Brassica oleracea ATP citrate synthase (A0A0D3E0X8)

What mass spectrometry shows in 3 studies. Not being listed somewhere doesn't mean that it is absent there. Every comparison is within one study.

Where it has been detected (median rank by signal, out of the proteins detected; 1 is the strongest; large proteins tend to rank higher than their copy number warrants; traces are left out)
fermented cabbage (microbial community with Brassica oleracea): #95 of 1000 (1 study)
leaf: #570 of 5200 (1 study)

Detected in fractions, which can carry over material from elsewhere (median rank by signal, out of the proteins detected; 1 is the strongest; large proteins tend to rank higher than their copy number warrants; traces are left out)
apoplast, extracellular vesicles: #250 of 890 (1 study)